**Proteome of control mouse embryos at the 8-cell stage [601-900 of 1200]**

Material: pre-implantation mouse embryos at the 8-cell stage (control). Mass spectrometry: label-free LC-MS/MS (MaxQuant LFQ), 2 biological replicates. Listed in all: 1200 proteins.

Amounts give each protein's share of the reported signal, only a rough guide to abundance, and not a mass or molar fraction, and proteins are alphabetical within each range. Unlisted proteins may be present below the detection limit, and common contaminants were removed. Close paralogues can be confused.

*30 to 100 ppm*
gene	protein
Abcf1	ATP-binding cassette sub-family F member 1
Acaa1a	3-ketoacyl-CoA thiolase A, peroxisomal
Acbd3	Golgi resident protein GCP60
Acly	ATP-citrate synthase
Acot7	Cytosolic acyl coenzyme A thioester hydrolase
Adrm1	Proteasomal ubiquitin receptor ADRM1
Adsl	Adenylosuccinate lyase
Aip	AH receptor-interacting protein
Ap1m2	AP-1 complex subunit mu-2
Astl	Astacin-like metalloendopeptidase
Atp5me	ATP synthase F(0) complex subunit e, mitochondrial
Atp5pb	ATP synthase peripheral stalk subunit b, mitochondrial
Atp5pd	ATP synthase peripheral stalk subunit d, mitochondrial
Atp6v1c1	V-type proton ATPase subunit C 1
Atp6v1h	V-type proton ATPase subunit H
Bag6	Large proline-rich protein BAG6
Bub3	Mitotic checkpoint protein BUB3
Capza2	F-actin-capping protein subunit alpha-2
Cars1	Cysteine--tRNA ligase, cytoplasmic
Cdc37	Hsp90 co-chaperone Cdc37
Cgn	Cingulin
Chchd2	Coiled-coil-helix-coiled-coil-helix domain-containing protein 2
Ciao1	Probable cytosolic iron-sulfur protein assembly protein CIAO1
Cit	Citron Rho-interacting kinase
Cmpk1	UMP-CMP kinase
Cnbp	CCHC-type zinc finger nucleic acid binding protein
Coasy	Bifunctional coenzyme A synthase
Cope	Coatomer subunit epsilon
Copg2	Coatomer subunit gamma-2
Ctnna1	Catenin alpha-1
Ctps2	CTP synthase 2
Cyb5a	Cytochrome b5
Cyb5b	Cytochrome b5 type B
Cyc1	Cytochrome c1, heme protein, mitochondrial
Dcakd	Dephospho-CoA kinase domain-containing protein
Dnaaf5	Dynein axonemal assembly factor 5
Dnaja3	DnaJ homolog subfamily A member 3, mitochondrial
Dync1li1	Cytoplasmic dynein 1 light intermediate chain 1
Eif2a	Eukaryotic translation initiation factor 2A
Eif2s2	Eukaryotic translation initiation factor 2 subunit 2
Eif3i	Eukaryotic translation initiation factor 3 subunit I
Erlin2/Erlin1	Erlin-2
Etf1	Eukaryotic peptide chain release factor subunit 1
Fam3c	Protein FAM3C
Farsb	Phenylalanine--tRNA ligase beta subunit
Fbp2	Fructose-1,6-bisphosphatase isozyme 2
Fbxo15	F-box only protein 15
Fis1	Mitochondrial fission 1 protein
Fsd1	Fibronectin type III and SPRY domain-containing protein 1
Fxr1	RNA-binding protein FXR1
Ganab	Neutral alpha-glucosidase AB
Gatd3	Glutamine amidotransferase-like class 1 domain-containing protein 3, mitochondrial
Gcat	2-amino-3-ketobutyrate coenzyme A ligase, mitochondrial
Gmps	GMP synthase [glutamine-hydrolyzing]
Gorasp2	Golgi reassembly-stacking protein 2
Gspt1	Eukaryotic peptide chain release factor GTP-binding subunit ERF3A
H4c1	Histone H4
Hibadh	3-hydroxyisobutyrate dehydrogenase, mitochondrial
Ifit1	Antiviral innate immune response effector IFIT1
Iqgap1	Ras GTPase-activating-like protein IQGAP1
Ist1	IST1 homolog
Ivd	Isovaleryl-CoA dehydrogenase, mitochondrial
Kpna6	Importin subunit alpha-7
Lman2	Vesicular integral-membrane protein VIP36
Lpin2	Phosphatidate phosphatase LPIN2
Lsm3	U6 snRNA-associated Sm-like protein LSm3
Map2k1	Dual specificity mitogen-activated protein kinase kinase 1
Map2k4	Dual specificity mitogen-activated protein kinase kinase 4
Mapk3	Mitogen-activated protein kinase 3
Mcm3	DNA replication licensing factor MCM3
Mcm6	DNA replication licensing factor MCM6
Mms19	MMS19 nucleotide excision repair protein homolog
Mtap	S-methyl-5'-thioadenosine phosphorylase
Myo6	Unconventional myosin-VI
Nadk2	NAD kinase 2, mitochondrial
Nans	N-acetylneuraminate-9-phosphate synthase
Ndufa4	Cytochrome c oxidase subunit NDUFA4
Ndufs1	NADH-ubiquinone oxidoreductase 75 kDa subunit, mitochondrial
Nfs1	Cysteine desulfurase
Ngly1	Peptide-N(4)-(N-acetyl-beta-glucosaminyl)asparagine amidase
Nipsnap1	Protein NipSnap homolog 1
Nup93	Nuclear pore complex protein Nup93
Ola1	Obg-like ATPase 1
Paip1	Polyadenylate-binding protein-interacting protein 1
Pcca	Propionyl-CoA carboxylase alpha chain, mitochondrial
Pdxp	Chronophin
Pik3cd	Phosphatidylinositol 4,5-bisphosphate 3-kinase catalytic subunit delta isoform
Polr2d	DNA-directed RNA polymerase II subunit RPB4
Polr2g	DNA-directed RNA polymerase II subunit RPB7
Ppid	Peptidyl-prolyl cis-trans isomerase D
Ppm1a	Protein phosphatase 1A
Prps1/Prps2	Ribose-phosphate pyrophosphokinase 1
Psat1	Phosphoserine aminotransferase
Psmb4	Proteasome subunit beta type-4
Psmd1	26S proteasome non-ATPase regulatory subunit 1
Psmd13	26S proteasome non-ATPase regulatory subunit 13
Psmd6	26S proteasome non-ATPase regulatory subunit 6
Ptgr1	Prostaglandin reductase 1
Ptpn11	Tyrosine-protein phosphatase non-receptor type 11
Rab5c	Ras-related protein Rab-5C
Rabggta	Geranylgeranyl transferase type-2 subunit alpha
Rap1b	Ras-related protein Rap-1b
Reep5	Receptor expression-enhancing protein 5
Rhoa/Rhoc	Transforming protein RhoA
Rida	2-iminobutanoate/2-iminopropanoate deaminase
Rpa1	Replication protein A 70 kDa DNA-binding subunit
Rpe	Ribulose-phosphate 3-epimerase
Rplp2	Large ribosomal subunit protein P2
Rps13	Small ribosomal subunit protein uS15
Rps18	Small ribosomal subunit protein uS13
Rps19	Small ribosomal subunit protein eS19
Rps3a	Small ribosomal subunit protein eS1
Rrm2	Ribonucleoside-diphosphate reductase subunit M2
Rrm2b	Ribonucleoside-diphosphate reductase subunit M2 B
Rtcb	RNA-splicing ligase RtcB homolog
Sacm1l	Phosphatidylinositol-3-phosphatase SAC1
Sae1	SUMO-activating enzyme subunit 1
Sart3	Spliceosome associated factor 3, U4/U6 recycling protein
Scp2	Sterol carrier protein 2
Sec13	Protein SEC13 homolog
Sec23a	Protein transport protein Sec23A
Sf3b3	Splicing factor 3B subunit 3
Sgta	Small glutamine-rich tetratricopeptide repeat-containing protein alpha
Slc25a15	Mitochondrial ornithine transporter 1
Slc25a4	ADP/ATP translocase 1
Slc3a2	Amino acid transporter heavy chain SLC3A2
Sptan1	Spectrin alpha chain, non-erythrocytic 1
Ssrp1	FACT complex subunit SSRP1
Strap	Serine-threonine kinase receptor-associated protein
Stub1	E3 ubiquitin-protein ligase CHIP
Sucla2	Succinate--CoA ligase [ADP-forming] subunit beta, mitochondrial
Sumo2	Small ubiquitin-related modifier 2
Tars1	Threonine--tRNA ligase 1, cytoplasmic
Tcl1a	T-cell leukemia/lymphoma protein 1A
Tlr13	Toll-like receptor 13
Tm9sf2	Transmembrane 9 superfamily member 2
Tpmt	Thiopurine S-methyltransferase
Tpr	Nucleoprotein TPR
Trap1	Heat shock protein 75 kDa, mitochondrial
Trim43b/Trim43c	Tripartite motif-containing protein 43B
Ube2o	(E3-independent) E2 ubiquitin-conjugating enzyme UBE2O
Ube2v1	Ubiquitin-conjugating enzyme E2 variant 1
Ubfd1	Ubiquitin domain-containing protein UBFD1
Vbp1	Prefoldin subunit 3
Vta1	Vacuolar protein sorting-associated protein VTA1 homolog
Wtap	Pre-mRNA-splicing regulator WTAP

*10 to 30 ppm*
symbol	protein
Aimp1	Aminoacyl tRNA synthase complex-interacting multifunctional protein 1
Aldh16a1	Aldehyde dehydrogenase family 16 member A1
Ankrd44	Serine/threonine-protein phosphatase 6 regulatory ankyrin repeat subunit B
Ano10	Anoctamin-10
Anxa2	Annexin A2
Ap1g1	AP-1 complex subunit gamma-1
Ap1m1	AP-1 complex subunit mu-1
Arhgap1	Rho GTPase-activating protein 1
Arl3	ADP-ribosylation factor-like protein 3
Armc10	Armadillo repeat-containing protein 10
Atad1	Outer mitochondrial transmembrane helix translocase
Brox	BRO1 domain-containing protein BROX
Cad	Multifunctional protein CAD
Capn1	Calpain-1 catalytic subunit
Cd9	CD9 antigen
Cdc42	Cell division control protein 42 homolog
Chordc1	Cysteine and histidine-rich domain-containing protein 1
Ciao2b	Cytosolic iron-sulfur assembly component 2B
Clic4	Chloride intracellular channel protein 4
Cmpk2	UMP-CMP kinase 2, mitochondrial
Cnot1	CCR4-NOT transcription complex subunit 1
Cox5a	Cytochrome c oxidase subunit 5A, mitochondrial
Creld2	Protein disulfide isomerase Creld2
Crk	Adapter molecule crk
Csnk2a1	Casein kinase II subunit alpha
Csrp1	Cysteine and glycine-rich protein 1
Ctbp2	C-terminal-binding protein 2
Ctnnb1	Catenin beta-1
Czib	CXXC motif containing zinc binding protein
Dars1	Aspartate--tRNA ligase, cytoplasmic
Dclk2	Serine/threonine-protein kinase DCLK2
Ddx39a/Ddx39b	ATP-dependent RNA helicase DDX39A
Dhfr	Dihydrofolate reductase
Dlgap4	Disks large-associated protein 4
Dnajb6	DnaJ homolog subfamily B member 6
Dnajc9	DnaJ homolog subfamily C member 9
Dync1i2	Cytoplasmic dynein 1 intermediate chain 2
Dynll2	Dynein light chain 2, cytoplasmic
Eci1	Enoyl-CoA delta isomerase 1, mitochondrial
Eif3g	Eukaryotic translation initiation factor 3 subunit G
Eif3j1/Eif3j2	Eukaryotic translation initiation factor 3 subunit J-A
Eif4b	Eukaryotic translation initiation factor 4B
Entpd6	Ectonucleoside triphosphate diphosphohydrolase 6
Esd	S-formylglutathione hydrolase
Esyt1	Extended synaptotagmin-1
Ethe1	Persulfide dioxygenase ETHE1, mitochondrial
Fasn	Fatty acid synthase
G3bp2	Ras GTPase-activating protein-binding protein 2
Galk1	Galactokinase
Gfus	GDP-L-fucose synthase
Hat1	Histone acetyltransferase type B catalytic subunit
Hdac6	Protein deacetylase HDAC6
Hdlbp	Vigilin
Hectd1	E3 ubiquitin-protein ligase HECTD1
Hmgb2	High mobility group protein B2
Hmgcs1	Hydroxymethylglutaryl-CoA synthase, cytoplasmic
Hnrnpa3	Heterogeneous nuclear ribonucleoprotein A3
Hnrnph1/Hnrnph2	Heterogeneous nuclear ribonucleoprotein H
Hpcal1	Hippocalcin-like protein 1
Hspa2	Heat shock-related 70 kDa protein 2
Iars2	Isoleucine--tRNA ligase, mitochondrial
Idh3g	Isocitrate dehydrogenase [NAD] subunit gamma 1, mitochondrial
Kif1c/Kif1a/Kif1b	Kinesin-like protein KIF1C
Kntc1	Kinetochore-associated protein 1
Kpna3	Importin subunit alpha-4
Lamtor1	Ragulator complex protein LAMTOR1
Lars1	Leucine--tRNA ligase, cytoplasmic
Lsm2	U6 snRNA-associated Sm-like protein LSm2
Man2c1	Alpha-mannosidase 2C1
Mapk1	Mitogen-activated protein kinase 1
Mcm2	DNA replication licensing factor MCM2
Mcm4	DNA replication licensing factor MCM4
Mcm7	DNA replication licensing factor MCM7
Micu2	Calcium uptake protein 2, mitochondrial
Mindy3	Ubiquitin carboxyl-terminal hydrolase MINDY-3
Mlec	Malectin
Naa30	N-alpha-acetyltransferase 30
Napa	Alpha-soluble NSF attachment protein
Naxe	NAD(P)H-hydrate epimerase
Ncstn	Nicastrin
Ndufa13	NADH dehydrogenase [ubiquinone] 1 alpha subcomplex subunit 13
Ndufs3	NADH dehydrogenase [ubiquinone] iron-sulfur protein 3, mitochondrial
Nif3l1	NIF3-like protein 1
Nlrp9c	NACHT, LRR and PYD domains-containing protein 9C
Nsun2	RNA cytosine C(5)-methyltransferase NSUN2
Nutf2	Nuclear transport factor 2
Osbp	Oxysterol-binding protein 1
Oxsr1	Serine/threonine-protein kinase OSR1
Pcbd1	Pterin-4-alpha-carbinolamine dehydratase
Pcbp2/Pcbp3	Poly(rC)-binding protein 2
Pccb	Propionyl-CoA carboxylase beta chain, mitochondrial
Pdhx	Pyruvate dehydrogenase protein X component, mitochondrial
Pfas	Phosphoribosylformylglycinamidine synthase
Pfdn5	Prefoldin subunit 5
Pgam5	Serine/threonine-protein phosphatase PGAM5, mitochondrial
Pik3r4	Phosphoinositide 3-kinase regulatory subunit 4
Pithd1	PITH domain-containing protein 1
Pkp1	Plakophilin-1
Pld1	Phospholipase D1
Plin3	Perilipin-3
Pls3	Plastin-3
Ppme1	Protein phosphatase methylesterase 1
Ppp1cc	Serine/threonine-protein phosphatase PP1-gamma catalytic subunit
Ppp6c	Serine/threonine-protein phosphatase 6 catalytic subunit
Prmt1	Protein arginine N-methyltransferase 1
Psma2	Proteasome subunit alpha type-2
Psma5	Proteasome subunit alpha type-5
Psmb3	Proteasome subunit beta type-3
Psmc4	26S proteasome regulatory subunit 6B
Psmc5	26S proteasome regulatory subunit 8
Psmd14	26S proteasome non-ATPase regulatory subunit 14
Psmf1	Proteasome inhibitor PI31 subunit
Pter	N-acetyltaurine hydrolase
Rab18	Ras-related protein Rab-18
Rab5b	Ras-related protein Rab-5B
Rangap1	Ran GTPase-activating protein 1
Rbmxl1/Rbmx	RNA binding motif protein, X-linked-like-1
Rpl10a	Large ribosomal subunit protein uL1
Rps10	Small ribosomal subunit protein eS10
Rps11	Small ribosomal subunit protein uS17
Rps12	Small ribosomal subunit protein eS12
Rps15a	Small ribosomal subunit protein uS8
Rps17	Small ribosomal subunit protein eS17
Rps25	Small ribosomal subunit protein eS25
Rps8	Small ribosomal subunit protein eS8
RtcA	RNA 3'-terminal phosphate cyclase
Sdhb	Succinate dehydrogenase [ubiquinone] iron-sulfur subunit, mitochondrial
Ski	Ski oncogene
Snu13	NHP2-like protein 1
Snx9	Sorting nexin-9
Sod2	Superoxide dismutase [Mn], mitochondrial
Stbd1	Starch-binding domain-containing protein 1
Stmn1	Stathmin
Stom	Stomatin
Stx5	Syntaxin-5
Suclg1	Succinate--CoA ligase [ADP/GDP-forming] subunit alpha, mitochondrial
Syncrip	Heterogeneous nuclear ribonucleoprotein Q
Synj1	Synaptojanin-1
Tardbp	TAR DNA-binding protein 43
Tcea1	Transcription elongation factor A protein 1
Thnsl1	Threonine synthase-like 1
Tpd52l2	Tumor protein D54
Tsn	Translin
Ube2d2	Ubiquitin-conjugating enzyme E2 D2
Ube2l3	Ubiquitin-conjugating enzyme E2 L3
Ube2v2	Ubiquitin-conjugating enzyme E2 variant 2
Ube3a	Ubiquitin-protein ligase E3A
Usp28	Ubiquitin carboxyl-terminal hydrolase 28
Vma12	Vacuolar ATPase assembly protein VMA12
Vma21	Vacuolar ATPase assembly integral membrane protein Vma21
Vps29	Vacuolar protein sorting-associated protein 29
Vps4a	Vacuolar protein sorting-associated protein 4A
Wars1	Tryptophan--tRNA ligase, cytoplasmic
Zw10	Centromere/kinetochore protein zw10 homolog